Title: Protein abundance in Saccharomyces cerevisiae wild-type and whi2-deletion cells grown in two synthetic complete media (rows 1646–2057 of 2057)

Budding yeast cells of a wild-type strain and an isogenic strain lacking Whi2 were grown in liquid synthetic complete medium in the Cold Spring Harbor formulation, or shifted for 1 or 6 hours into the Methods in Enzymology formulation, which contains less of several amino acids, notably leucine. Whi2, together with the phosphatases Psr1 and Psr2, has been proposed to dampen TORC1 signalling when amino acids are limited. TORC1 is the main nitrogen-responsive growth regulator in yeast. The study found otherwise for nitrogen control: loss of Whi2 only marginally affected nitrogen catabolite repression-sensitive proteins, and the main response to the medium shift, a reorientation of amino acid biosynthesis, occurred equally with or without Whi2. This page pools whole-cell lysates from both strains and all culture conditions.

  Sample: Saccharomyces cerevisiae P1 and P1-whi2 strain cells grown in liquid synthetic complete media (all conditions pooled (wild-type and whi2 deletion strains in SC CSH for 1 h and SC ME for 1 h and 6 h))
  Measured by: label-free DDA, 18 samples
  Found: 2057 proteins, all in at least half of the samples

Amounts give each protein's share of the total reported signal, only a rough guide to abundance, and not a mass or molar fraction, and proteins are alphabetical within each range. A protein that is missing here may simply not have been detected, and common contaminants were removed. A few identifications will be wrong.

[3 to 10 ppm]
  AAT1 – Aspartate aminotransferase, mitochondrial
  ABD1 – mRNA cap guanine-N(7) methyltransferase
  ABF1 – ARS-binding factor 1
  ACB1 – Acyl-CoA-binding protein
  ADD37 – Alpha1-proteinase inhibitor-degradation deficient protein 37
  ADP1 – Probable ATP-dependent permease
  AIM21 – Altered inheritance of mitochondria protein 21
  AIM3 – Altered inheritance of mitochondria protein 3
  ALG1 – Chitobiosyldiphosphodolichol beta-mannosyltransferase
  ALG5 – Dolichyl-phosphate beta-glucosyltransferase
  APA2 – Diadenosine 5',5'''-P1,P4-tetraphosphate phosphorylase 2
  APL1 – AP-2 complex subunit beta
  APL3 – AP-2 complex subunit alpha
  APS3 – AP-3 complex subunit sigma
  ARE1 – Sterol O-acyltransferase 1
  ARP4 – Actin-related protein 4
  ARP7 – Actin-related protein 7
  ARP8 – Actin-like protein ARP8
  ATF1 – Alcohol O-acetyltransferase 1
  ATX1 – Copper chaperone ATX1
  AVL9 – Late secretory pathway protein AVL9
  BDF1 – Bromodomain-containing factor 1
  BET4 – Geranylgeranyl transferase type-2 subunit alpha
  BNI5 – Bud neck protein 5
  BOL1 – BolA-like protein 1
  BOL3 – BolA-like protein 3
  BPT1 – Bile pigment transporter 1
  BRE1 – E3 ubiquitin-protein ligase BRE1
  BUD20 – Bud site selection protein 20
  BUD23 – 18S rRNA (guanine(1575)-N(7))-methyltransferase
  BUD32 – EKC/KEOPS complex subunit BUD32
  BZZ1 – Protein BZZ1
  CAB3 – Coenzyme A biosynthesis protein 3
  CCL1 – Cyclin CCL1
  CDC14 – Tyrosine-protein phosphatase CDC14
  CDC24 – Cell division control protein 24
  CDC73 – Cell division control protein 73
  CDC8 – Thymidylate kinase
  CEG1 – mRNA-capping enzyme subunit alpha
  CEX1 – Cytoplasmic export protein 1
  CGI121 – EKC/KEOPS complex subunit CGI121
  CHS1 – Chitin synthase 1
  CHS3 – Chitin synthase 3
  CIR2 – Probable electron transfer flavoprotein-ubiquinone oxidoreductase, mitochondrial
  CKB2 – Casein kinase II subunit beta'
  CLA4 – Serine/threonine-protein kinase CLA4
  CLP1 – mRNA cleavage and polyadenylation factor CLP1
  CMC2 – COX assembly mitochondrial protein 2
  CNS1 – Hsp70/Hsp90 co-chaperone CNS1
  COA6 – Cytochrome c oxidase assembly factor 6
  COG3 – Conserved oligomeric Golgi complex subunit 3
  COQ11 – MIOREX complex component 2
  COX2 – Cytochrome c oxidase subunit 2
  CPR7 – Peptidyl-prolyl cis-trans isomerase CYP7
  CSL4 – Exosome complex component CSL4
  CST6 – ATF/CREB activator 2
  CWH43 – Protein CWH43
  CYC8 – General transcriptional corepressor CYC8
  CYM1 – Presequence protease, mitochondrial
  CYT1 – Cytochrome c1, heme protein, mitochondrial
  DAP1 – Damage response protein 1
  DBP6 – ATP-dependent RNA helicase DBP6
  DBP7 – ATP-dependent RNA helicase DBP7
  DBP8 – ATP-dependent RNA helicase DBP8
  DCP1 – mRNA-decapping enzyme subunit 1
  DGK1 – CTP-dependent diacylglycerol kinase 1
  DIC1 – Mitochondrial dicarboxylate transporter
  DOT6 – Transcriptional regulatory protein DOT6
  DPH2 – 2-(3-amino-3-carboxypropyl)histidine synthase subunit 2
  DSD1 – D-serine dehydratase
  DUF1 – DUB-associated factor 1
  ECM25 – Protein ECM25
  ECM32 – Putative ATP-dependent RNA helicase ECM32
  ECM4 – Glutathione S-transferase omega-like 2
  ECT1 – Ethanolamine-phosphate cytidylyltransferase
  EDC3 – Enhancer of mRNA-decapping protein 3
  EFG1 – rRNA-processing protein EFG1
  EGH1 – Ergosteryl-beta-glucosidase
  ERD2 – ER lumen protein-retaining receptor
  ERP4 – Protein ERP4
  ERV41 – ER-derived vesicles protein ERV41
  ESC1 – Silent chromatin protein ESC1
  ESF2 – Pre-rRNA-processing protein ESF2
  FAD1 – Flavin adenine dinucleotide synthase
  FAR8 – Factor arrest protein 8
  FAT1 – Very long-chain fatty acid transport protein
  FCF2 – rRNA-processing protein FCF2
  FLC2 – Flavin carrier protein 2
  FMS1 – Polyamine oxidase FMS1
  FOL1 – Folic acid synthesis protein FOL1
  FUN30 – ATP-dependent helicase FUN30
  GDE1 – Glycerophosphocholine phosphodiesterase GDE1
  GEA1 – ARF guanine-nucleotide exchange factor 1
  GEA2 – ARF guanine-nucleotide exchange factor 2
  GIN4 – Serine/threonine-protein kinase GIN4
  GLC3 – 1,4-alpha-glucan-branching enzyme
  GNA1 – Glucosamine 6-phosphate N-acetyltransferase
  GNT1 – Glucose N-acetyltransferase 1
  GOS1 – Golgi SNAP receptor complex member 1
  GPI16 – GPI transamidase component GPI16
  GPM2 – Phosphoglycerate mutase 2
  GRX4 – Monothiol glutaredoxin-4
  GSY1 – Glycogen [starch] synthase isoform 1
  GUP1 – Membrane-bound O-acyltransferase GUP1
  GYP5 – GTPase-activating protein GYP5
  HAP1 – Heme-responsive zinc finger transcription factor HAP1
  HBN1 – Putative nitroreductase HBN1
  HEH2 – Inner nuclear membrane protein HEH2
  HEM3 – Porphobilinogen deaminase
  HEM4 – Uroporphyrinogen-III synthase
  HIS2 – Histidinol-phosphatase
  HNT2 – Bis(5'-adenosyl)-triphosphatase
  HOC1 – Putative glycosyltransferase HOC1
  HPA3 – D-amino-acid N-acetyltransferase HPA3
  HPR1 – THO complex subunit HPR1
  HRB1 – Serine/arginine (SR)-type shuttling mRNA binding protein HRB1
  HSM3 – DNA mismatch repair protein HSM3
  HSP12 – 12 kDa heat shock protein
  HSP31 – Glutathione-independent glyoxalase HSP31
  HSP42 – Heat shock protein 42
  IES1 – Ino eighty subunit 1
  IMP4 – U3 small nucleolar ribonucleoprotein protein IMP4
  INP54 – Phosphatidylinositol 4,5-bisphosphate 5-phosphatase INP54
  IRR1 – Cohesin subunit SCC3
  ISU2 – Iron sulfur cluster assembly protein 2, mitochondrial
  JEM1 – DnaJ-like chaperone JEM1
  KSS1 – Mitogen-activated protein kinase KSS1
  KTI12 – Protein KTI12
  KTR6 – Mannosyltransferase KTR6
  LAC1 – Ceramide synthase LAC1
  LCB4 – Sphingoid long chain base kinase 4
  LDB7 – Chromatin structure-remodeling complex protein RSC14
  LEC1 – PX domain-containing protein LEC1
  LIP5 – Lipoyl synthase, mitochondrial
  LNP1 – Endoplasmic reticulum junction formation protein lunapark
  LRO1 – Phospholipid:diacylglycerol acyltransferase
  LRP1 – Exosome complex protein LRP1
  LSM5 – LSM complex subunit LSM5
  MAS1 – Mitochondrial-processing peptidase subunit beta
  MCM4 – DNA replication licensing factor MCM4
  MCT1 – Malonyl CoA-acyl carrier protein transacylase, mitochondrial
  MCX1 – ATP-dependent clpX-like chaperone, mitochondrial
  MET3 – Sulfate adenylyltransferase
  MGM1 – Dynamin-like GTPase MGM1, mitochondrial
  MGR3 – Mitochondrial inner membrane i-AAA protease supercomplex subunit MGR3
  MHP1 – MAP-homologous protein 1
  MIT1 – Transcriptional regulator MIT1
  MLP1 – Protein MLP1
  MNN10 – Probable alpha-1,6-mannosyltransferase MNN10
  MNS1 – Endoplasmic reticulum mannosyl-oligosaccharide 1,2-alpha-mannosidase
  MON2 – Protein MON2
  MOT1 – TATA-binding protein-associated factor MOT1
  MPD1 – Protein disulfide-isomerase MPD1
  MRP1 – Small ribosomal subunit protein mS43
  MRP4 – Small ribosomal subunit protein uS2m
  MRS6 – Rab proteins geranylgeranyltransferase component A
  MSC1 – Meiotic sister chromatid recombination protein 1
  MSH6 – DNA mismatch repair protein MSH6
  MSN5 – Protein MSN5
  MSO1 – Protein MSO1
  MSS51 – Protein MSS51, mitochondrial
  NAB2 – Nuclear polyadenylated RNA-binding protein NAB2
  NAB6 – RNA-binding protein NAB6
  NAR1 – Cytosolic Fe-S cluster assembly factor NAR1
  NAT3 – N-terminal acetyltransferase B complex catalytic subunit NAT3
  NBA1 – Protein NBA1
  NCS6 – Cytoplasmic tRNA 2-thiolation protein 1
  NDC1 – Nucleoporin NDC1
  NDE1 – External NADH-ubiquinone oxidoreductase 1, mitochondrial
  NGL2 – RNA exonuclease NGL2
  NNT1 – Protein N-terminal and lysine N-methyltransferase EFM7
  NOC4 – Nucleolar complex protein 4
  NPY1 – NAD-capped RNA hydrolase NPY1
  NUC1 – Mitochondrial nuclease
  NUP100 – Nucleoporin NUP100/NSP100
  NUP116 – Nucleoporin NUP116/NSP116
  NUP120 – Nucleoporin NUP120
  NUS1 – Dehydrodolichyl diphosphate synthase complex subunit NUS1
  NUT1 – Mediator of RNA polymerase II transcription subunit 5
  NVJ2 – Nucleus-vacuole junction protein 2
  OCA1 – Putative tyrosine-protein phosphatase OCA1
  ODC2 – Mitochondrial 2-oxodicarboxylate carrier 2
  OM14 – Mitochondrial outer membrane protein OM14
  OSH2 – Oxysterol-binding protein homolog 2
  OSH3 – Oxysterol-binding protein homolog 3
  OST6 – Dolichyl-diphosphooligosaccharide--protein glycosyltransferase subunit OST6
  OTU2 – OTU domain-containing protein 2
  PAM1 – Protein PAM1
  PAM16 – Mitochondrial import inner membrane translocase subunit TIM16
  PBR1 – Uncharacterized oxidoreductase YNL181W
  PBS2 – MAP kinase kinase PBS2
  PBY1 – Probable tubulin--tyrosine ligase PBY1
  PCT1 – Choline-phosphate cytidylyltransferase
  PDE2 – 3',5'-cyclic-nucleotide phosphodiesterase 2
  PDR17 – Phosphatidylinositol transfer protein PDR17
  PDX1 – Pyruvate dehydrogenase complex protein X component, mitochondrial
  PEP8 – Carboxypeptidase Y-deficient protein 8
  PET10 – Protein PET10
  PEX11 – Peroxisomal membrane protein PMP27
  PFF1 – Vacuolar membrane protease
  PGC1 – Phosphatidylglycerol phospholipase C
  PHM8 – Phosphate metabolism protein 8
  PHO91 – Low-affinity phosphate transporter PHO91
  PHS1 – Very-long-chain (3R)-3-hydroxyacyl-CoA dehydratase PHS1
  PIK1 – Phosphatidylinositol 4-kinase PIK1
  PLP2 – Phosducin-like protein 2
  POA1 – ADP-ribose 1''-phosphate phosphatase
  POL12 – DNA polymerase alpha subunit B
  POL3 – DNA polymerase delta catalytic subunit
  POS5 – NADH kinase POS5, mitochondrial
  PPM1 – Leucine carboxyl methyltransferase 1
  PSP2 – Protein PSP2
  PST1 – Cell wall mannoprotein PST1
  PTC1 – Protein phosphatase 2C homolog 1
  PTC4 – Protein phosphatase 2C homolog 4
  PUS4 – tRNA pseudouridine synthase 4
  PXR1 – Protein PXR1
  RAI1 – Decapping nuclease RAI1
  RAS1 – Ras-like protein 1
  RBD2 – Rhomboid-type serine protease 2
  REX4 – RNA exonuclease 4
  RGD2 – Rho-GTPase-activating protein RGD2
  RHO5 – GTP-binding protein RHO5
  RIB1 – GTP cyclohydrolase-2
  RIM11 – Serine/threonine-protein kinase RIM11/MSD1
  RKM1 – Ribosomal lysine N-methyltransferase 1
  RKM4 – Ribosomal lysine N-methyltransferase 4
  RMD9 – RNA-binding protein RMD9, mitochondrial
  ROX3 – Mediator of RNA polymerase II transcription subunit 19
  RPA43 – DNA-directed RNA polymerase I subunit RPA43
  RPB3 – DNA-directed RNA polymerase II subunit RPB3
  RPC17 – DNA-directed RNA polymerase III subunit RPC9
  RPD3 – Histone deacetylase RPD3
  RPN12 – 26S proteasome regulatory subunit RPN12
  RQT4 – RQC trigger complex subunit RQT4
  RRP14 – Ribosomal RNA-processing protein 14
  RRP43 – Exosome complex component RRP43
  RRP7 – Ribosomal RNA-processing protein 7
  RRP8 – 25S rRNA (adenine(645)-N(1))-methyltransferase
  RSC2 – Chromatin structure-remodeling complex subunit RSC2
  RSC58 – Chromatin structure-remodeling complex protein RSC58
  RSN1 – Uncharacterized protein RSN1
  RTF1 – RNA polymerase-associated protein RTF1
  RTT106 – Histone chaperone RTT106
  RUD3 – GRIP domain-containing protein RUD3
  RUP1 – UBA domain-containing protein RUP1
  SAM3 – S-adenosylmethionine permease SAM3
  SCD6 – Protein SCD6
  SCP1 – Transgelin
  SCS7 – Ceramide very long chain fatty acid hydroxylase SCS7
  SDH5 – Succinate dehydrogenase assembly factor 2, mitochondrial
  SEC20 – Protein transport protein SEC20
  SED4 – Putative guanine nucleotide-exchange factor SED4
  SGD1 – Suppressor of glycerol defect protein 1
  SGN1 – RNA-binding protein SGN1
  SIF2 – SIR4-interacting protein SIF2
  SIN3 – Transcriptional regulatory protein SIN3
  SIS2 – Phosphopantothenoylcysteine decarboxylase subunit SIS2
  SIW14 – Inositol diphosphatase SIW14
  SKI2 – Antiviral helicase SKI2
  SKI6 – Exosome complex component SKI6
  SLH1 – RQC trigger complex helicase SLH1
  SLM1 – Phosphatidylinositol 4,5-bisphosphate-binding protein SLM1
  SMC1 – Structural maintenance of chromosomes protein 1
  SMC3 – Structural maintenance of chromosomes protein 3
  SMD1 – Small nuclear ribonucleoprotein Sm D1
  SMD2 – Small nuclear ribonucleoprotein Sm D2
  SMM1 – tRNA-dihydrouridine(20) synthase [NAD(P)+]
  SMY2 – Protein SMY2
  SNC1 – Synaptobrevin homolog 1
  SNL1 – HSP70 co-chaperone SNL1
  SNQ2 – Protein SNQ2
  SNT2 – E3 ubiquitin-protein ligase SNT2
  SNU114 – Pre-mRNA-splicing factor SNU114
  SOL1 – 6-phosphogluconolactonase-like protein 1
  SPE1 – Ornithine decarboxylase
  SPE4 – Spermine synthase SPE4
  SPT4 – Transcription elongation factor SPT4
  SRB5 – Mediator of RNA polymerase II transcription subunit 18
  SRO7 – Lethal(2) giant larvae protein homolog SRO7
  SRO77 – Lethal(2) giant larvae protein homolog SRO77
  SSA4 – Heat shock protein SSA4
  SSO1 – Protein SSO1
  SSQ1 – Iron-sulfur cluster biogenesis chaperone, mitochondrial
  STR2 – Cystathionine gamma-synthase
  STT4 – Phosphatidylinositol 4-kinase STT4
  STV1 – V-type proton ATPase subunit a, Golgi isoform
  SUC2 – Invertase 2
  SWA2 – Auxilin-like clathrin uncoating factor SWA2
  TAF12 – SAGA complex/transcription factor TFIID complex subunit TAF12
  TAF5 – SAGA complex/transcription factor TFIID complex subunit TAF5
  TCA17 – TRAPP-associated protein TCA17
  TFB1 – General transcription and DNA repair factor IIH subunit TFB1
  THI80 – Thiamine pyrophosphokinase
  THO2 – THO complex subunit 2
  TIM11 – ATP synthase subunit e, mitochondrial
  TIM17 – Mitochondrial import inner membrane translocase subunit TIM17
  TOM71 – Protein TOM71
  TPO3 – Polyamine transporter 3
  TPT1 – tRNA 2'-phosphotransferase
  TRA1 – SAGA complex/NuA4 acetyltransferase complex subunit TRA1
  TRM9 – tRNA (carboxymethyluridine(34)-5-O)-methyltransferase
  TSR2 – Pre-rRNA-processing protein TSR2
  TY1A-PR1/TY1A-A/TY1A-DR4/… – Transposon Ty1-PR1 Gag polyprotein
  TYR1 – Prephenate dehydrogenase [NADP(+)]
  TYW3 – tRNA wybutosine-synthesizing protein 3
  UBA4 – Adenylyltransferase and sulfurtransferase UBA4
  UBX2 – UBX domain-containing protein 2
  UGA2 – Succinate-semialdehyde dehydrogenase [NADP(+)]
  UME1 – Transcriptional regulatory protein UME1
  UTP23 – rRNA-processing protein UTP23
  UTP6 – U3 small nucleolar RNA-associated protein 6
  VBA4 – Vacuolar basic amino acid transporter 4
  VMS1 – tRNA endonuclease VMS1
  VPS35 – Vacuolar protein sorting-associated protein 35
  VPS45 – Vacuolar protein sorting-associated protein 45
  VPS5 – Vacuolar protein sorting-associated protein 5
  VPS75 – Vacuolar protein sorting-associated protein 75
  YAK1 – Dual specificity protein kinase YAK1
  YBR287W – Uncharacterized transporter YBR287W
  YCH1 – CDC25-like phosphatase YCH1
  YDC1 – Alkaline ceramidase YDC1
  YDL144C – Uncharacterized protein YDL144C
  YDR248C – Probable gluconokinase
  YDR262W – FAS1 domain-containing protein YDR262W
  YGL242C – Ankyrin repeat-containing protein YGL242C
  YGR017W – Uncharacterized protein YGR017W
  YGR117C – Uncharacterized protein YGR117C
  YGR130C – Uncharacterized protein YGR130C
  YHR127W – Uncharacterized protein YHR127W
  YIP4 – Protein YIP4
  YJL016W – Uncharacterized protein YJL016W
  YKL100C – Probable intramembrane protease YKL100C
  YLR361C-A – Uncharacterized protein YLR361C-A
  YLR407W – Uncharacterized protein YLR407W
  YMR087W – Probable ADP-ribose 1''-phosphate phosphatase YML087W
  YOR1 – Oligomycin resistance ATP-dependent permease YOR1
  YOR111W – dTTP/UTP pyrophosphatase
  YOR238W – Uncharacterized protein YOR238W
  YOR385W – Uncharacterized protein YOR385W
  YPI1 – Type 1 phosphatases regulator YPI1
  YPL245W – Uncharacterized protein YPL245W
  YPQ1 – Vacuolar lysine transporter YPQ1
  YPR089W – Dilute domain-containing protein YPR089W
  YPS3 – Aspartic proteinase yapsin-3
  YPT10 – GTP-binding protein YPT10
  YTA12 – Mitochondrial inner membrane m-AAA protease component YTA12
  YTA7 – ATPase histone chaperone YTA7
  YUH1 – Ubiquitin carboxyl-terminal hydrolase YUH1

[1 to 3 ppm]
  ABZ1 – Aminodeoxychorismate synthase
  AIM36 – Altered inheritance of mitochondria protein 36, mitochondrial
  APL2 – AP-1 complex subunit beta-1
  ARH1 – Probable NADPH:adrenodoxin oxidoreductase, mitochondrial
  ARL3 – ADP-ribosylation factor-like protein 3
  ATG44 – Mitofissin
  BET3 – Trafficking protein particle complex subunit BET3
  BIM1 – Protein BIM1
  BIO3 – Adenosylmethionine-8-amino-7-oxononanoate aminotransferase
  CDC36 – General negative regulator of transcription subunit 2
  CMK1 – Calcium/calmodulin-dependent protein kinase I
  COX15 – Heme A synthase COX15
  CYR1 – Adenylate cyclase
  DPB2 – DNA polymerase epsilon subunit B
  ELP6 – Elongator complex protein 6
  EXO70 – Exocyst complex component EXO70
  EXO84 – Exocyst complex component EXO84
  FMP25 – Protein FMP25, mitochondrial
  GIR2 – Protein GIR2
  GYP7 – GTPase-activating protein GYP7
  HDA1 – Histone deacetylase HDA1
  HDA2 – HDA1 complex subunit 2
  HPC2 – Histone promoter control protein 2
  IMO32 – Probable alcohol acetyltransferase
  IVY1 – Protein IVY1
  MSC3 – Meiotic sister-chromatid recombination protein 3
  MTQ2 – eRF1 methyltransferase catalytic subunit MTQ2
  NGR1 – Negative growth regulatory protein NGR1
  PCL7 – PHO85 cyclin-7
  PKH1 – Serine/threonine-protein kinase PKH1
  POM33 – Pore membrane protein of 33 kDa
  PSK2 – Serine/threonine-protein kinase PSK2
  PSP1 – Protein PSP1
  PTI1 – Protein PTI1
  RAD52 – DNA repair and recombination protein RAD52
  RNA14 – mRNA 3'-end-processing protein RNA14
  RRP45 – Exosome complex component RRP45
  RSC6 – Chromatin structure-remodeling complex protein RSC6
  RSM7 – Small ribosomal subunit protein uS7m
  SDO1 – Ribosome maturation protein SDO1
  SEC10 – Exocyst complex component SEC10
  SEC3 – Exocyst complex component SEC3
  STB3 – Protein STB3
  SUM1 – Suppressor of mar1-1 protein
  TIM54 – Mitochondrial import inner membrane translocase subunit TIM54
  TMA23 – Protein TMA23
  TOR2 – Serine/threonine-protein kinase TOR2
  ULP1 – Ubiquitin-like-specific protease 1
  VAM7 – Vacuolar morphogenesis protein 7
  XKS1 – Xylulose kinase
  YBL028C – UPF0642 protein YBL028C
  YBP2 – YAP1-binding protein 2
  YGR026W – Uncharacterized membrane protein YGR026W
  YIL161W – Uncharacterized protein YIL161W
  YJL133C-A – Uncharacterized protein YJL133C-A
  YMC2 – Carrier protein YMC2, mitochondrial
  YME2 – Mitochondrial escape protein 2
  YNL040W – Putative alanyl-tRNA editing protein alaX
  ZIM17 – Mitochondrial protein import protein ZIM17

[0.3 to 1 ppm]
  ANR2 – Uncharacterized protein ANR2
  GYL1 – Probable GTPase-activating protein GYL1
  NAT2 – Putative N-terminal acetyltransferase 2
  PEP3 – Vacuolar membrane protein PEP3